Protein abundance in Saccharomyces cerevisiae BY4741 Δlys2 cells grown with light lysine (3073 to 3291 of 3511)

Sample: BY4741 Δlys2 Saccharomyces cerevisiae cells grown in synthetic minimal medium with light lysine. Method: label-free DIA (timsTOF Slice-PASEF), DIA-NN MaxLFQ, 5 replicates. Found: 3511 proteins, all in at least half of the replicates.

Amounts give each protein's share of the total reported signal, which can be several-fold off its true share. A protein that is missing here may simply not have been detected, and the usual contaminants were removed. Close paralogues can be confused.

| rank | gene | protein name | share (ppm) | detected in |
| --- | --- | --- | --- | --- |
| 3073 | TRS85 | Trafficking protein particle complex III-specific subunit 85 | 17 | 5/5 |
| 3074 | TFC4 | Transcription factor tau 131 kDa subunit | 17 | 5/5 |
| 3075 | GRX7 | Monothiol glutaredoxin-7 | 17 | 5/5 |
| 3076 | VPS34 | Phosphatidylinositol 3-kinase VPS34 | 17 | 5/5 |
| 3077 | PRP40 | Pre-mRNA-processing protein PRP40 | 17 | 5/5 |
| 3078 | HNM1 | Choline transporter | 17 | 5/5 |
| 3079 | MTG2 | GTPase MTG2, mitochondrial | 17 | 5/5 |
| 3080 | FMP10 | Uncharacterized mitochondrial membrane protein FMP10 | 17 | 5/5 |
| 3081 | RAD53 | Serine/threonine-protein kinase RAD53 | 17 | 5/5 |
| 3082 | MSB1 | Morphogenesis-related protein MSB1 | 17 | 5/5 |
| 3083 | CWC22 | Pre-mRNA-splicing factor CWC22 | 17 | 5/5 |
| 3084 | YGL140C | Uncharacterized membrane protein YGL140C | 17 | 5/5 |
| 3085 | HXT4 | Low-affinity glucose transporter HXT4 | 17 | 5/5 |
| 3086 | INN1 | Ingression protein 1 | 17 | 5/5 |
| 3087 | PKH3 | Serine/threonine-protein kinase PKH3 | 17 | 5/5 |
| 3088 | ALG8 | Dolichyl pyrophosphate Glc1Man9GlcNAc2 alpha-1,3-glucosyltransferase | 17 | 5/5 |
| 3089 | GAL11 | Mediator of RNA polymerase II transcription subunit 15 | 17 | 5/5 |
| 3090 | RIM2 | Mitochondrial pyrimidine nucleotide transporter RIM2 | 17 | 5/5 |
| 3091 | PIG2 | GSY2-interacting protein PIG2 | 17 | 5/5 |
| 3092 | RCF2 | Respiratory supercomplex factor 2, mitochondrial | 17 | 5/5 |
| 3093 | YIL002W-A | Uncharacterized protein YIL002W-A | 17 | 5/5 |
| 3094 | YJR011C | Uncharacterized protein YJR011C | 17 | 4/5 |
| 3095 | VPS8 | Vacuolar protein sorting-associated protein 8 | 17 | 5/5 |
| 3096 | MRS1 | Mitochondrial RNA-splicing protein MRS1 | 17 | 5/5 |
| 3097 | RAX1 | Bud site selection protein RAX1 | 17 | 3/5 |
| 3098 | SHY1 | Cytochrome oxidase assembly protein SHY1 | 17 | 5/5 |
| 3099 | YDL180W | Uncharacterized membrane protein YDL180W | 17 | 4/5 |
| 3100 | HFI1 | SAGA complex subunit HFI1 | 17 | 5/5 |
| 3101 | ANT1 | Peroxisomal adenine nucleotide transporter 1 | 17 | 4/5 |
| 3102 | FUB1 | Silencing boundary-establishment protein FUB1 | 17 | 5/5 |
| 3103 | FPS1 | Glycerol uptake/efflux facilitator protein | 17 | 5/5 |
| 3104 | TFC7 | Transcription factor tau 55 kDa subunit | 17 | 5/5 |
| 3105 | AIM10 | Probable proline--tRNA ligase, mitochondrial | 17 | 5/5 |
| 3106 | YPL277C/YOR389W | Uncharacterized protein YPL277C | 17 | 5/5 |
| 3107 | DRE2 | Fe-S cluster assembly protein DRE2 | 17 | 5/5 |
| 3108 | TRZ1 | Ribonuclease Z | 17 | 5/5 |
| 3109 | INM2 | Inositol monophosphatase 2 | 17 | 5/5 |
| 3110 | ENV7 | Serine/threonine-protein kinase ENV7 | 17 | 5/5 |
| 3111 | ATP23 | Mitochondrial inner membrane protease ATP23 | 17 | 5/5 |
| 3112 | SWI4 | Regulatory protein SWI4 | 17 | 5/5 |
| 3113 | AGC1 | Mitochondrial aspartate-glutamate transporter AGC1 | 17 | 5/5 |
| 3114 | RSF2 | Respiration factor 2 | 17 | 5/5 |
| 3115 | MKT1 | Post-transcriptional regulator MKT1 | 17 | 4/5 |
| 3116 | KEL2 | Kelch repeat-containing protein 2 | 17 | 5/5 |
| 3117 | YEL1 | Guanine-nucleotide exchange factor YEL1 | 17 | 4/5 |
| 3118 | PRP28 | Pre-mRNA-splicing ATP-dependent RNA helicase PRP28 | 17 | 5/5 |
| 3119 | MED1 | Mediator of RNA polymerase II transcription subunit 1 | 17 | 5/5 |
| 3120 | THG1 | tRNA(His) guanylyltransferase | 17 | 5/5 |
| 3121 | SAP30 | Transcriptional regulatory protein SAP30 | 16 | 5/5 |
| 3122 | ECM32 | Putative ATP-dependent RNA helicase ECM32 | 16 | 5/5 |
| 3123 | YDL057W | Putative uncharacterized protein YDL057W | 16 | 5/5 |
| 3124 | ALK1 | Serine/threonine-protein kinase Haspin homolog ALK1 | 16 | 5/5 |
| 3125 | CTP1 | Tricarboxylate transport protein | 16 | 5/5 |
| 3126 | GLC8 | Protein GLC8 | 16 | 5/5 |
| 3127 | RDH54 | DNA repair and recombination protein RDH54 | 16 | 3/5 |
| 3128 | ATG38 | PtdIns3K complex I subunit atg38 | 16 | 5/5 |
| 3129 | UBX3 | UBX domain-containing protein 3 | 16 | 5/5 |
| 3130 | SWC5 | SWR1-complex protein 5 | 16 | 5/5 |
| 3131 | IRC15 | Increased recombination centers protein 15 | 16 | 5/5 |
| 3132 | YGR283C | Putative methyltransferase YGR283C | 16 | 5/5 |
| 3133 | PET112 | Glutamyl-tRNA(Gln) amidotransferase subunit B, mitochondrial | 16 | 5/5 |
| 3134 | TSR3 | 18S rRNA aminocarboxypropyltransferase | 16 | 5/5 |
| 3135 | YIL055C | Uncharacterized protein YIL055C | 16 | 5/5 |
| 3136 | MNL2 | Putative endoplasmic reticulum mannosidase MNL2 | 16 | 5/5 |
| 3137 | TAF11 | Transcription initiation factor TFIID subunit 11 | 16 | 5/5 |
| 3138 | PEX6 | Peroxisomal ATPase PEX6 | 16 | 5/5 |
| 3139 | YPT35 | Endosomal/vacuolar adapter protein YPT35 | 16 | 3/5 |
| 3140 | ATG1 | Serine/threonine-protein kinase ATG1 | 16 | 5/5 |
| 3141 | UBP7 | Ubiquitin carboxyl-terminal hydrolase 7 | 16 | 5/5 |
| 3142 | YDR239C | Uncharacterized protein YDR239C | 16 | 5/5 |
| 3143 | TOF2 | Topoisomerase 1-associated factor 2 | 16 | 5/5 |
| 3144 | YLR326W | Uncharacterized membrane protein YLR326W | 16 | 5/5 |
| 3145 | YGL159W | Uncharacterized protein YGL159W | 16 | 5/5 |
| 3146 | PCD1 | Peroxisomal coenzyme A diphosphatase 1, peroxisomal | 16 | 5/5 |
| 3147 | ALY1 | Arrestin-related trafficking adapter 6 | 16 | 5/5 |
| 3148 | COG2 | Conserved oligomeric Golgi complex subunit 2 | 16 | 5/5 |
| 3149 | ISU2 | Iron sulfur cluster assembly protein 2, mitochondrial | 16 | 5/5 |
| 3150 | MSO1 | Protein MSO1 | 16 | 5/5 |
| 3151 | UBP8 | Ubiquitin carboxyl-terminal hydrolase 8 | 16 | 5/5 |
| 3152 | FMP30 | N-acyl-phosphatidylethanolamine-hydrolyzing phospholipase D, mitochondrial | 16 | 5/5 |
| 3153 | RMD1 | Sporulation protein RMD1 | 16 | 5/5 |
| 3154 | RTS3 | Protein phosphatase type 2A regulatory subunit RTS3 | 16 | 5/5 |
| 3155 | PEX3 | Peroxisomal biogenesis factor 3 | 16 | 5/5 |
| 3156 | PIB1 | E3 ubiquitin-protein ligase PIB1 | 16 | 5/5 |
| 3157 | CIN1 | Chromosome instability protein 1 | 16 | 4/5 |
| 3158 | RTP1 | RNA polymerase II assembly factor RTP1 | 16 | 5/5 |
| 3159 | EMP46 | Protein EMP46 | 16 | 5/5 |
| 3160 | YDR381C-A | Uncharacterized mitochondrial outer membrane protein YDR381C-A | 16 | 5/5 |
| 3161 | OCA5 | Oxidant-induced cell-cycle arrest protein 5 | 16 | 5/5 |
| 3162 | LDH1 | Lipid droplet hydrolase 1 | 16 | 5/5 |
| 3163 | ART5 | Arrestin-related trafficking adapter 5 | 16 | 5/5 |
| 3164 | TDA1 | Serine/threonine-protein kinase TDA1 | 15 | 5/5 |
| 3165 | BIK1 | Nuclear fusion protein BIK1 | 15 | 5/5 |
| 3166 | PRP2 | Pre-mRNA-splicing factor ATP-dependent RNA helicase-like protein PRP2 | 15 | 5/5 |
| 3167 | DHR2 | Probable ATP-dependent RNA helicase DHR2 | 15 | 5/5 |
| 3168 | SSK2 | MAP kinase kinase kinase SSK2 | 15 | 5/5 |
| 3169 | PET127 | Putative mitochondrial translation system component PET127 | 15 | 5/5 |
| 3170 | NCS6 | Cytoplasmic tRNA 2-thiolation protein 1 | 15 | 5/5 |
| 3171 | DUG3 | Probable glutamine amidotransferase DUG3 | 15 | 5/5 |
| 3172 | USB1 | U6 snRNA phosphodiesterase 1 | 15 | 4/5 |
| 3173 | SNF12 | Transcription regulatory protein SNF12 | 15 | 5/5 |
| 3174 | LYS14 | Lysine biosynthesis regulatory protein LYS14 | 15 | 4/5 |
| 3175 | MRX9 | MIOREX complex component 9 | 15 | 4/5 |
| 3176 | RGP1 | Guanine nucleotide exchange factor subunit RGP1 | 15 | 5/5 |
| 3177 | PSK2 | Serine/threonine-protein kinase PSK2 | 15 | 5/5 |
| 3178 | YDR248C | Probable gluconokinase | 15 | 5/5 |
| 3179 | IBA57 | Iron-sulfur cluster assembly factor IBA57, mitochondrial | 15 | 5/5 |
| 3180 | SAC7 | GTPase-activating protein SAC7 | 15 | 5/5 |
| 3181 | OMA1 | Mitochondrial metalloendopeptidase OMA1 | 15 | 5/5 |
| 3182 | AXL1 | Putative protease AXL1 | 15 | 5/5 |
| 3183 | FRE1 | Ferric/cupric reductase transmembrane component 1 | 15 | 5/5 |
| 3184 | AUR1 | Inositol phosphorylceramide synthase catalytic subunit AUR1 | 15 | 5/5 |
| 3185 | PHR1 | Deoxyribodipyrimidine photo-lyase, mitochondrial | 15 | 5/5 |
| 3186 | VHR1 | Transcription factor VHR1 | 15 | 5/5 |
| 3187 | FKH2 | Fork head protein homolog 2 | 15 | 3/5 |
| 3188 | NOB1 | 20S-pre-rRNA D-site endonuclease NOB1 | 15 | 5/5 |
| 3189 | RGC1 | Regulator of the glycerol channel 1 | 15 | 5/5 |
| 3190 | SRB5 | Mediator of RNA polymerase II transcription subunit 18 | 15 | 5/5 |
| 3191 | ATH1 | Periplasmic acid trehalase ATH1 | 15 | 5/5 |
| 3192 | MCD1 | Sister chromatid cohesion protein 1 | 15 | 5/5 |
| 3193 | VID28 | GID complex subunit 5 | 15 | 5/5 |
| 3194 | FAA2 | Long-chain-fatty-acid--CoA ligase 2 | 15 | 4/5 |
| 3195 | GRR1 | SCF E3 ubiquitin ligase complex F-box protein GRR1 | 15 | 5/5 |
| 3196 | SKI7 | Superkiller protein 7 | 15 | 5/5 |
| 3197 | YMR295C | Uncharacterized protein YMR295C | 15 | 5/5 |
| 3198 | RAD52 | DNA repair and recombination protein RAD52 | 15 | 5/5 |
| 3199 | MMT2 | Mitochondrial metal transporter 2 | 15 | 5/5 |
| 3200 | SAP1 | Protein SAP1 | 15 | 5/5 |
| 3201 | PRP16 | Pre-mRNA-splicing factor ATP-dependent RNA helicase PRP16 | 15 | 5/5 |
| 3202 | BUL2 | Ubiquitin ligase-binding protein BUL2 | 15 | 5/5 |
| 3203 | RAV2 | Regulator of V-ATPase in vacuolar membrane protein 2 | 14 | 5/5 |
| 3204 | VPS60 | Vacuolar protein-sorting-associated protein 60 | 14 | 5/5 |
| 3205 | GUT1 | Glycerol kinase | 14 | 3/5 |
| 3206 | RPH1 | DNA damage-responsive transcriptional repressor RPH1 | 14 | 5/5 |
| 3207 | UGO1 | Mitochondrial fusion and transport protein UGO1 | 14 | 5/5 |
| 3208 | GLD1 | Golgi/endosome-localized DSC protein 1 | 14 | 5/5 |
| 3209 | YOS9 | Protein OS-9 homolog | 14 | 5/5 |
| 3210 | VPS15 | Serine/threonine-protein kinase VPS15 | 14 | 5/5 |
| 3211 | ESL1 | EST/SMG-like protein 1 | 14 | 5/5 |
| 3212 | DCR2 | Phosphatase DCR2 | 14 | 5/5 |
| 3213 | NIT2 | Deaminated glutathione amidase | 14 | 5/5 |
| 3214 | TCM62 | Mitochondrial chaperone TCM62 | 14 | 5/5 |
| 3215 | MKS1 | Negative regulator of RAS-cAMP pathway | 14 | 5/5 |
| 3216 | MED11 | Mediator of RNA polymerase II transcription subunit 11 | 14 | 5/5 |
| 3217 | POP5 | Ribonuclease P/MRP protein subunit POP5 | 14 | 4/5 |
| 3218 | CUS1 | Cold sensitive U2 snRNA suppressor 1 | 14 | 5/5 |
| 3219 | PUS9 | tRNA pseudouridine(32) synthase, mitochondrial | 14 | 5/5 |
| 3220 | TGL2 | Triacylglycerol lipase 2 | 14 | 4/5 |
| 3221 | UGA3 | Transcriptional activator protein UGA3 | 14 | 5/5 |
| 3222 | MRPL7 | Large ribosomal subunit protein uL5m | 14 | 5/5 |
| 3223 | PEF1 | Peflin | 14 | 5/5 |
| 3224 | GPB2 | Guanine nucleotide-binding protein subunit beta 2 | 14 | 5/5 |
| 3225 | MON1 | Vacuolar fusion protein MON1 | 14 | 5/5 |
| 3226 | CRZ1 | Transcriptional regulator CRZ1 | 14 | 5/5 |
| 3227 | DFR1 | Dihydrofolate reductase | 14 | 5/5 |
| 3228 | MIC12 | MICOS complex subunit MIC12 | 14 | 5/5 |
| 3229 | USE1 | Protein transport protein USE1 | 14 | 5/5 |
| 3230 | SPP382 | Pre-mRNA-splicing factor SPP382 | 14 | 4/5 |
| 3231 | SDH4 | Succinate dehydrogenase [ubiquinone] cytochrome b small subunit, mitochondrial | 14 | 4/5 |
| 3232 | GTO1 | Glutathione S-transferase omega-like 1 | 14 | 5/5 |
| 3233 | ARK1 | Actin-regulating kinase 1 | 14 | 5/5 |
| 3234 | COG1 | Conserved oligomeric Golgi complex subunit 1 | 14 | 3/5 |
| 3235 | DSC3 | DSC E3 ubiquitin ligase complex subunit 3 | 14 | 5/5 |
| 3236 | STU1 | Protein STU1 | 14 | 3/5 |
| 3237 | YML018C | Uncharacterized vacuolar membrane protein YML018C | 14 | 5/5 |
| 3238 | COA4 | Cytochrome oxidase assembly factor 4 | 14 | 4/5 |
| 3239 | PHO87 | Inorganic phosphate transporter PHO87 | 14 | 5/5 |
| 3240 | CTF8 | Chromosome transmission fidelity protein 8 | 14 | 5/5 |
| 3241 | EFM4 | Protein-lysine N-methyltransferase EFM4 | 14 | 5/5 |
| 3242 | MRH4 | ATP-dependent RNA helicase MRH4, mitochondrial | 14 | 5/5 |
| 3243 | NTG1 | Endonuclease III homolog 1 | 14 | 5/5 |
| 3244 | RIM20 | pH-response regulator protein palA/RIM20 | 14 | 5/5 |
| 3245 | AEP2 | ATPase expression protein 2, mitochondrial | 14 | 5/5 |
| 3246 | PPM2 | tRNA wybutosine-synthesizing protein 4 | 13 | 5/5 |
| 3247 | BUD4 | Bud site selection protein 4 | 13 | 5/5 |
| 3248 | RCN1 | Calcipressin-like protein | 13 | 5/5 |
| 3249 | FUS3 | Mitogen-activated protein kinase FUS3 | 13 | 5/5 |
| 3250 | TEL2 | Telomere length regulation protein TEL2 | 13 | 5/5 |
| 3251 | NPR2 | Nitrogen permease regulator 2 | 13 | 5/5 |
| 3252 | IRC6 | Increased recombination centers protein 6 | 13 | 5/5 |
| 3253 | RPC10 | DNA-directed RNA polymerases I, II, and III subunit RPABC4 | 13 | 5/5 |
| 3254 | ATG15 | Putative lipase ATG15 | 13 | 5/5 |
| 3255 | YEH1 | Sterol esterase 1 | 13 | 5/5 |
| 3256 | MOB2 | CBK1 kinase activator protein MOB2 | 13 | 5/5 |
| 3257 | MMS1 | E3 ubiquitin-protein ligase linker protein MMS1 | 13 | 5/5 |
| 3258 | FYV6 | Protein FYV6 | 13 | 4/5 |
| 3259 | YPL109C | ABC1 family protein YPL109C, mitochondrial | 13 | 4/5 |
| 3260 | PET8 | Putative mitochondrial carrier protein PET8 | 13 | 5/5 |
| 3261 | PRP3 | U4/U6 small nuclear ribonucleoprotein PRP3 | 13 | 5/5 |
| 3262 | FMT1 | Methionyl-tRNA formyltransferase, mitochondrial | 13 | 5/5 |
| 3263 | AVT3 | Vacuolar amino acid transporter 3 | 13 | 5/5 |
| 3264 | POP4 | RNases MRP/P 32.9 kDa subunit | 13 | 5/5 |
| 3265 | SEF1 | Putative transcription factor SEF1 | 13 | 5/5 |
| 3266 | SPC24 | Kinetochore protein SPC24 | 13 | 5/5 |
| 3267 | RPN14 | 26S proteasome regulatory subunit RPN14 | 13 | 5/5 |
| 3268 | MSK1 | Lysine--tRNA ligase, mitochondrial | 13 | 5/5 |
| 3269 | IPI1 | Pre-rRNA-processing protein IPI1 | 13 | 5/5 |
| 3270 | ESL2 | EST/SMG-like protein 2 | 13 | 5/5 |
| 3271 | COX23 | Cytochrome c oxidase-assembly factor COX23, mitochondrial | 13 | 5/5 |
| 3272 | PDE1 | 3',5'-cyclic-nucleotide phosphodiesterase 1 | 13 | 5/5 |
| 3273 | MRP21 | Small ribosomal subunit protein bS21m | 13 | 5/5 |
| 3274 | PEX31 | Peroxisomal membrane protein PEX31 | 13 | 4/5 |
| 3275 | RPC25 | DNA-directed RNA polymerase III subunit RPC8 | 13 | 5/5 |
| 3276 | TGS1 | Trimethylguanosine synthase | 13 | 5/5 |
| 3277 | SPP1 | COMPASS component SPP1 | 13 | 5/5 |
| 3278 | PRP24 | U4/U6 snRNA-associated-splicing factor PRP24 | 13 | 5/5 |
| 3279 | YGR126W | Uncharacterized protein YGR126W | 13 | 5/5 |
| 3280 | VMA22 | Vacuolar ATPase assembly protein VMA22 | 13 | 5/5 |
| 3281 | APC4 | Anaphase-promoting complex subunit 4 | 13 | 5/5 |
| 3282 | NCB2 | Negative cofactor 2 complex subunit beta | 13 | 5/5 |
| 3283 | CIN2 | Tubulin-specific chaperone C | 13 | 5/5 |
| 3284 | MNR2 | Manganese resistance protein MNR2 | 13 | 5/5 |
| 3285 | NAR1 | Cytosolic Fe-S cluster assembly factor NAR1 | 13 | 5/5 |
| 3286 | ATG13 | Autophagy-related protein 13 | 13 | 5/5 |
| 3287 | SMP3 | GPI mannosyltransferase 4 | 13 | 5/5 |
| 3288 | NHP6B | Non-histone chromosomal protein 6B | 13 | 5/5 |
| 3289 | MLH1 | DNA mismatch repair protein MLH1 | 13 | 5/5 |
| 3290 | LDO45 | Lipid droplet organization protein LDO45 | 13 | 5/5 |
| 3291 | PRP22 | Pre-mRNA-splicing factor ATP-dependent RNA helicase PRP22 | 13 | 5/5 |